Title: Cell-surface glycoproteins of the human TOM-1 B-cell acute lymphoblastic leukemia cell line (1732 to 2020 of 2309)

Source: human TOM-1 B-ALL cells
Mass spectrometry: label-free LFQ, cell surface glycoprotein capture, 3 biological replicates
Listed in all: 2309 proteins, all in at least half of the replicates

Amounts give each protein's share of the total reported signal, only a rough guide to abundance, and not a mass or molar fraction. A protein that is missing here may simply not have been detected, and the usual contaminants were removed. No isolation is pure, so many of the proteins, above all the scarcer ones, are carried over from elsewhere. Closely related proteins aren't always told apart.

Gene	Protein	Share (ppm)	Seen in
CD93	Complement component C1q receptor	18	2/3
ANKRD28	Serine/threonine-protein phosphatase 6 regulatory ankyrin repeat subunit A	18	3/3
SLC4A11	Solute carrier family 4 member 11	18	3/3
CRIM1	Cysteine-rich motor neuron 1 protein	18	3/3
PIK3R1	Phosphatidylinositol 3-kinase regulatory subunit alpha	18	3/3
RHBDF1	Inactive rhomboid protein 1	18	3/3
VAC14	Protein VAC14 homolog	18	3/3
ACTL6A	Actin-like protein 6A	18	3/3
PAN3	PAN2-PAN3 deadenylation complex subunit PAN3	18	3/3
RAB3GAP1	Rab3 GTPase-activating protein catalytic subunit	18	3/3
COMT	Catechol O-methyltransferase	18	2/3
KIF22	Kinesin-like protein KIF22	17	3/3
KIDINS220	Kinase D-interacting substrate of 220 kDa	17	3/3
BMP2K	BMP-2-inducible protein kinase	17	3/3
DDX23	Probable ATP-dependent RNA helicase DDX23	17	3/3
SNRNP40	U5 small nuclear ribonucleoprotein 40 kDa protein	17	3/3
POLR1C	DNA-directed RNA polymerases I and III subunit RPAC1	17	3/3
ACVR1B	Activin receptor type-1B	17	3/3
ADSL	Adenylosuccinate lyase	17	3/3
GFM1	Elongation factor G, mitochondrial	17	2/3
UBE2L6	Ubiquitin/ISG15-conjugating enzyme E2 L6	17	3/3
U2AF2	Splicing factor U2AF 65 kDa subunit	17	2/3
MRPL2	Large ribosomal subunit protein uL2m	17	3/3
HTRA3	Serine protease HTRA3	17	2/3
SEC61B	Protein transport protein Sec61 subunit beta	17	3/3
PNO1	RNA-binding protein PNO1	17	3/3
TP53BP1	TP53-binding protein 1	17	2/3
RPS29	Small ribosomal subunit protein uS14	17	2/3
PSMA6	Proteasome subunit alpha type-6	17	3/3
MRPL47	Large ribosomal subunit protein uL29m	17	3/3
MRPL9	Large ribosomal subunit protein bL9m	17	2/3
NKRF	NF-kappa-B-repressing factor	17	3/3
MRPL28	Large ribosomal subunit protein bL28m	17	3/3
IL17RA	Interleukin-17 receptor A	17	3/3
YTHDC1	YTH domain-containing protein 1	17	2/3
SNRPF	Small nuclear ribonucleoprotein F	17	3/3
SMPDL3B	Acid sphingomyelinase-like phosphodiesterase 3b	17	3/3
ARHGAP17	Rho GTPase-activating protein 17	17	3/3
ILVBL	2-hydroxyacyl-CoA lyase 2	17	3/3
CABLES2	CDK5 and ABL1 enzyme substrate 2	17	3/3
ERBIN	Erbin	17	3/3
DHX37	Probable ATP-dependent RNA helicase DHX37	17	3/3
RAB29	Ras-related protein Rab-7L1	17	3/3
TUBGCP3	Gamma-tubulin complex component 3	17	2/3
PPP1R12A	Protein phosphatase 1 regulatory subunit 12A	16	3/3
DDX52	Probable ATP-dependent RNA helicase DDX52	16	3/3
LPAR6	Lysophosphatidic acid receptor 6	16	3/3
SQSTM1	Sequestosome-1	16	3/3
ATRX	Transcriptional regulator ATRX	16	3/3
NDUFB3	NADH dehydrogenase [ubiquinone] 1 beta subcomplex subunit 3	16	3/3
TBC1D24	TBC1 domain family member 24	16	2/3
SAE1	SUMO-activating enzyme subunit 1	16	3/3
P3H1	Prolyl 3-hydroxylase 1	16	3/3
CLEC2D	C-type lectin domain family 2 member D	16	3/3
NAA15	N-alpha-acetyltransferase 15, NatA auxiliary subunit	16	3/3
MRPL41	Large ribosomal subunit protein mL41	16	3/3
GLRX3	Glutaredoxin-3	16	3/3
PUM1	Pumilio homolog 1	16	3/3
SLC35E1	Solute carrier family 35 member E1	16	3/3
BLVRA	Biliverdin reductase A	16	3/3
CDS2	Phosphatidate cytidylyltransferase 2	16	3/3
MFAP3	Microfibril-associated glycoprotein 3	16	2/3
PSMA7	Proteasome subunit alpha type-7	16	3/3
ANKRD44	Serine/threonine-protein phosphatase 6 regulatory ankyrin repeat subunit B	16	3/3
UBA2	SUMO-activating enzyme subunit 2	16	3/3
DDX50	ATP-dependent RNA helicase DDX50	16	3/3
NAGA	Alpha-N-acetylgalactosaminidase	16	3/3
PSMD14	26S proteasome non-ATPase regulatory subunit 14	16	2/3
ERVH48-1	Suppressyn	16	3/3
ACP2	Lysosomal acid phosphatase	16	3/3
ZC3H18	Zinc finger CCCH domain-containing protein 18	16	3/3
RAB35	Ras-related protein Rab-35	16	3/3
ITPR1	Inositol 1,4,5-trisphosphate-gated calcium channel ITPR1	16	3/3
TCL1A	T-cell leukemia/lymphoma protein 1A	16	3/3
ELOVL1	Very long chain fatty acid elongase 1	16	3/3
REPIN1	DNA-binding protein REPIN1	16	3/3
SUZ12	Polycomb protein SUZ12	16	3/3
GAK	Cyclin-G-associated kinase	15	3/3
PEBP1	Phosphatidylethanolamine-binding protein 1	15	3/3
MT-ND4	NADH-ubiquinone oxidoreductase chain 4	15	3/3
GNG5	Guanine nucleotide-binding protein G(I)/G(S)/G(O) subunit gamma-5	15	3/3
AKR1B1	Aldo-keto reductase family 1 member B1	15	3/3
FANCI	Fanconi anemia group I protein	15	2/3
CSNK1G3	Casein kinase I isoform gamma-3	15	3/3
PLIN3	Perilipin-3	15	3/3
TBL1XR1	F-box-like/WD repeat-containing protein TBL1XR1	15	3/3
DNAJC7	DnaJ homolog subfamily C member 7	15	3/3
STK38	Serine/threonine-protein kinase 38	15	3/3
ATIC	Bifunctional purine biosynthesis protein ATIC	15	3/3
GATAD2A	Transcriptional repressor p66-alpha	15	3/3
LAMTOR1	Ragulator complex protein LAMTOR1	15	3/3
SRGAP2	SLIT-ROBO Rho GTPase-activating protein 2	15	2/3
RHBDF2	Inactive rhomboid protein 2	15	3/3
BTAF1	TATA-binding protein-associated factor 172	15	2/3
MRPL39	Large ribosomal subunit protein mL39	15	2/3
MARK3	MAP/microtubule affinity-regulating kinase 3	15	2/3
TPI1	Triosephosphate isomerase	15	3/3
CUL5	Cullin-5	15	2/3
ZNF146	Zinc finger protein OZF	15	3/3
ABL1	Tyrosine-protein kinase ABL1	15	3/3
CTR9	RNA polymerase-associated protein CTR9 homolog	15	3/3
LPCAT1	Lysophosphatidylcholine acyltransferase 1	15	3/3
IPO11	Importin-11	15	3/3
WDR37	WD repeat-containing protein 37	15	3/3
AAAS	Aladin	14	3/3
STAT3	Signal transducer and activator of transcription 3	14	3/3
HSPA13	Heat shock 70 kDa protein 13	14	3/3
AHCYL1/AHCYL2	S-adenosylhomocysteine hydrolase-like protein 1	14	3/3
PIK3CD	Phosphatidylinositol 4,5-bisphosphate 3-kinase catalytic subunit delta isoform	14	2/3
ZC3H4	Zinc finger CCCH domain-containing protein 4	14	3/3
NT5C2	Cytosolic purine 5'-nucleotidase	14	3/3
ARFGAP1	ADP-ribosylation factor GTPase-activating protein 1	14	3/3
MYO1F	Unconventional myosin-If	14	3/3
AP1M1	AP-1 complex subunit mu-1	14	2/3
SOAT1	Sterol O-acyltransferase 1	14	3/3
ELMO1	Engulfment and cell motility protein 1	14	3/3
ARHGAP25	Rho GTPase-activating protein 25	14	3/3
RRP8	Ribosomal RNA-processing protein 8	14	3/3
NF1	Neurofibromin	14	3/3
PRKACB	cAMP-dependent protein kinase catalytic subunit beta	14	3/3
LLGL1	Lethal(2) giant larvae protein homolog 1	14	3/3
ARHGEF6	Rho guanine nucleotide exchange factor 6	14	3/3
GNG2	Guanine nucleotide-binding protein G(I)/G(S)/G(O) subunit gamma-2	14	3/3
URB2	Unhealthy ribosome biogenesis protein 2 homolog	14	2/3
ARL6IP4	ADP-ribosylation factor-like protein 6-interacting protein 4	14	3/3
RAB5B	Ras-related protein Rab-5B	14	3/3
NDUFAB1	Acyl carrier protein, mitochondrial	14	3/3
ORC3	Origin recognition complex subunit 3	14	3/3
CRKL	Crk-like protein	14	3/3
B4GALT7	Beta-1,4-galactosyltransferase 7	14	3/3
GSPT1	Eukaryotic peptide chain release factor GTP-binding subunit ERF3A	14	2/3
ZNF207	BUB3-interacting and GLEBS motif-containing protein ZNF207	14	3/3
GPR107	Protein GPR107	14	3/3
FAM20B	Glycosaminoglycan xylosylkinase	14	3/3
CNDP2	Cytosolic non-specific dipeptidase	14	3/3
ADPGK	ADP-dependent glucokinase	14	3/3
PPP1R18	Phostensin	14	3/3
SRM	Spermidine synthase	14	3/3
LRFN4	Leucine-rich repeat and fibronectin type-III domain-containing protein 4	14	3/3
RAB5A	Ras-related protein Rab-5A	14	3/3
ZNF93	Zinc finger protein 93	14	3/3
MYO1B	Unconventional myosin-Ib	14	2/3
GMFG	Glia maturation factor gamma	14	3/3
PLD4	5'-3' exonuclease PLD4	14	3/3
DCP1A	mRNA-decapping enzyme 1A	14	3/3
ATP6V1B2	V-type proton ATPase subunit B, brain isoform	14	3/3
ZNF24	Zinc finger protein 24	14	3/3
UPF2	Regulator of nonsense transcripts 2	14	3/3
PTGES3	Prostaglandin E synthase 3	14	2/3
PSMD12	26S proteasome non-ATPase regulatory subunit 12	14	3/3
MED23	Mediator of RNA polymerase II transcription subunit 23	14	3/3
GBE1	1,4-alpha-glucan-branching enzyme	14	3/3
PGAM1/PGAM2	Phosphoglycerate mutase 1	14	3/3
POLR2H	DNA-directed RNA polymerases I, II, and III subunit RPABC3	14	3/3
CCDC28A	Coiled-coil domain-containing protein 28A	14	3/3
CHERP	Calcium homeostasis endoplasmic reticulum protein	14	3/3
SNX6	Sorting nexin-6	14	3/3
TMED1	Transmembrane emp24 domain-containing protein 1	13	3/3
AQR	RNA helicase aquarius	13	2/3
GALNT14	Polypeptide N-acetylgalactosaminyltransferase 14	13	3/3
ELP3	Elongator complex protein 3	13	3/3
ERG	Transcriptional regulator ERG	13	3/3
CLPTM1	Putative lipid scramblase CLPTM1	13	3/3
FBXO6	F-box only protein 6	13	3/3
SUN1	SUN domain-containing protein 1	13	3/3
ABCB7	Iron-sulfur clusters transporter ABCB7, mitochondrial	13	3/3
TSFM	Elongation factor Ts, mitochondrial	13	3/3
MFN2	Mitofusin-2	13	3/3
TLR1	Toll-like receptor 1	13	3/3
CRTAP	Cartilage-associated protein	13	3/3
LCLAT1	Lysocardiolipin acyltransferase 1	13	2/3
LARS2	Leucine--tRNA ligase, mitochondrial	13	3/3
MTF2	Metal-response element-binding transcription factor 2	13	3/3
TPT1/TPT1P8	Translationally-controlled tumor protein	13	2/3
CCNT1	Cyclin-T1	13	3/3
GCSAM	Germinal center-associated signaling and motility protein	13	3/3
GDPD5	Glycerophosphodiester phosphodiesterase domain-containing protein 5	13	3/3
CAMK2D	Calcium/calmodulin-dependent protein kinase type II subunit delta	13	3/3
FDFT1	Squalene synthase	13	3/3
GCAT	2-amino-3-ketobutyrate coenzyme A ligase, mitochondrial	13	3/3
RRM1	Ribonucleoside-diphosphate reductase large subunit	13	3/3
APPL1	DCC-interacting protein 13-alpha	13	2/3
TRMT1L	tRNA (guanine(27)-N(2))-dimethyltransferase	13	3/3
ECSIT	Evolutionarily conserved signaling intermediate in Toll pathway, mitochondrial	13	3/3
GATD3	Glutamine amidotransferase-like class 1 domain-containing protein 3, mitochondrial	13	2/3
SARS1	Serine--tRNA ligase, cytoplasmic	13	3/3
NDUFB6	NADH dehydrogenase [ubiquinone] 1 beta subcomplex subunit 6	13	3/3
RABL6	Rab-like protein 6	13	3/3
DUT	Deoxyuridine 5'-triphosphate nucleotidohydrolase, mitochondrial	13	2/3
ABCB4	Phosphatidylcholine translocator ABCB4	13	3/3
CWC22	Pre-mRNA-splicing factor CWC22 homolog	13	2/3
UBAC2	Ubiquitin-associated domain-containing protein 2	13	3/3
GAB2	GRB2-associated-binding protein 2	13	3/3
GLB1	Beta-galactosidase	13	3/3
KPNA2	Importin subunit alpha-1	12	3/3
PTPN14	Tyrosine-protein phosphatase non-receptor type 14	12	3/3
KIF2A	Kinesin-like protein KIF2A	12	3/3
PRPF38B	Pre-mRNA-splicing factor 38B	12	3/3
ATP6AP2	Renin receptor	12	3/3
DNAAF5	Dynein axonemal assembly factor 5	12	3/3
RELT	Tumor necrosis factor receptor superfamily member 19L	12	3/3
ZNF281	Zinc finger protein 281	12	3/3
DDX28	Probable ATP-dependent RNA helicase DDX28	12	2/3
MCM3AP	Germinal-center associated nuclear protein	12	2/3
MRPL10	Large ribosomal subunit protein uL10m	12	2/3
CDK2	Cyclin-dependent kinase 2	12	3/3
SMARCAD1	SWI/SNF-related matrix-associated actin-dependent regulator of chromatin subfamily A containing DEAD/H box 1	12	3/3
TTI1	TELO2-interacting protein 1 homolog	12	3/3
MRPS30	Large ribosomal subunit protein mL65	12	3/3
IKBKB	Inhibitor of nuclear factor kappa-B kinase subunit beta	12	3/3
OAT	Ornithine aminotransferase, mitochondrial	12	2/3
L2HGDH	L-2-hydroxyglutarate dehydrogenase, mitochondrial	12	3/3
NCAPD3	Condensin-2 complex subunit D3	12	3/3
TM9SF1	Transmembrane 9 superfamily member 1	12	2/3
PPP3CA/PPP3CB	Protein phosphatase 3 catalytic subunit alpha	12	2/3
TCEA1	Transcription elongation factor A protein 1	12	3/3
AP2S1	AP-2 complex subunit sigma	12	3/3
HAT1	Histone acetyltransferase type B catalytic subunit	12	2/3
HDAC3	Histone deacetylase 3	12	3/3
SELENOF	Selenoprotein F	12	3/3
PIK3R4	Phosphoinositide 3-kinase regulatory subunit 4	12	3/3
NUBP2	Cytosolic Fe-S cluster assembly factor NUBP2	12	2/3
AFG2A	ATPase family gene 2 protein homolog A	12	2/3
USP24	Ubiquitin carboxyl-terminal hydrolase 24	12	2/3
IDI1	Isopentenyl-diphosphate Delta-isomerase 1	12	2/3
HLTF	Helicase-like transcription factor	12	3/3
GALNT6	Polypeptide N-acetylgalactosaminyltransferase 6	12	2/3
TSPAN4	Tetraspanin-4	12	3/3
THAP11	THAP domain-containing protein 11	12	2/3
SREK1	Splicing regulatory glutamine/lysine-rich protein 1	12	3/3
PRRC2C	Protein PRRC2C	12	3/3
RRBP1	Ribosome-binding protein 1	12	3/3
RALA	Ras-related protein Ral-A	12	3/3
CLCN6	H(+)/Cl(-) exchange transporter 6	12	2/3
RUFY1	RUN and FYVE domain-containing protein 1	12	3/3
SLC25A22	Mitochondrial glutamate carrier 1	12	3/3
CCDC134	Coiled-coil domain-containing protein 134	12	2/3
NOL6	Nucleolar protein 6	12	3/3
ARG1	Arginase-1	12	3/3
DECR2	Peroxisomal 2,4-dienoyl-CoA reductase [(3E)-enoyl-CoA-producing]	12	3/3
ACSL5	Long-chain-fatty-acid--CoA ligase 5	12	3/3
TTF2	Transcription termination factor 2	12	2/3
SLFN11	Schlafen family member 11	11	3/3
FAM210A	Protein FAM210A	11	3/3
PLRG1	Pleiotropic regulator 1	11	3/3
HELLS	Lymphoid-specific helicase	11	3/3
METTL13	eEF1A lysine and N-terminal methyltransferase	11	3/3
MICOS13	MICOS complex subunit MIC13	11	2/3
EIF2B3	Translation initiation factor eIF2B subunit gamma	11	2/3
UBA5	Ubiquitin-like modifier-activating enzyme 5	11	3/3
MRPL18	Large ribosomal subunit protein uL18m	11	3/3
PNPT1	Polyribonucleotide nucleotidyltransferase 1, mitochondrial	11	3/3
NEK7	Serine/threonine-protein kinase Nek7	11	3/3
CDIPT	CDP-diacylglycerol--inositol 3-phosphatidyltransferase	11	2/3
ASS1	Argininosuccinate synthase	11	2/3
KNTC1	Kinetochore-associated protein 1	11	3/3
NOM1	Nucleolar MIF4G domain-containing protein 1	11	2/3
CD244	Natural killer cell receptor 2B4	11	3/3
MRPL23	Large ribosomal subunit protein uL23m	11	3/3
EIF6	Eukaryotic translation initiation factor 6	11	3/3
SLC12A4	Solute carrier family 12 member 4	11	2/3
FIP1L1	Pre-mRNA 3'-end-processing factor FIP1	11	3/3
S100A16	Protein S100-A16	11	3/3
TRRAP	Transformation/transcription domain-associated protein	11	2/3
ADGRG1	Adhesion G-protein coupled receptor G1	11	3/3
FKBP5	Peptidyl-prolyl cis-trans isomerase FKBP5	11	3/3
POLDIP2	Polymerase delta-interacting protein 2	11	3/3
SNTB2	Beta-2-syntrophin	11	3/3
PSMA4	Proteasome subunit alpha type-4	11	2/3
MRPL45	Large ribosomal subunit protein mL45	11	3/3
ARHGDIA	Rho GDP-dissociation inhibitor 1	11	2/3
TPST2	Protein-tyrosine sulfotransferase 2	11	3/3
ASCC3	Activating signal cointegrator 1 complex subunit 3	11	2/3
ZNF148	Zinc finger protein 148	11	2/3
AIP	AH receptor-interacting protein	11	3/3
MAT2B	Methionine adenosyltransferase 2 subunit beta	11	3/3
VLDLR	Very low-density lipoprotein receptor	11	3/3
LRRC57	Leucine-rich repeat-containing protein 57	11	2/3
HIBADH	3-hydroxyisobutyrate dehydrogenase, mitochondrial	11	3/3
GAB1	GRB2-associated-binding protein 1	11	2/3
SLC43A2	Large neutral amino acids transporter small subunit 4	11	2/3
ARRB2	Beta-arrestin-2	11	3/3
PSMB2	Proteasome subunit beta type-2	11	3/3
SYMPK	Symplekin	11	3/3
DDX56	Probable ATP-dependent RNA helicase DDX56	11	3/3
SASH3	SAM and SH3 domain-containing protein 3	11	3/3
STAU2	Double-stranded RNA-binding protein Staufen homolog 2	11	3/3
CD69	Early activation antigen CD69	11	3/3
TAMM41	Phosphatidate cytidylyltransferase, mitochondrial	11	3/3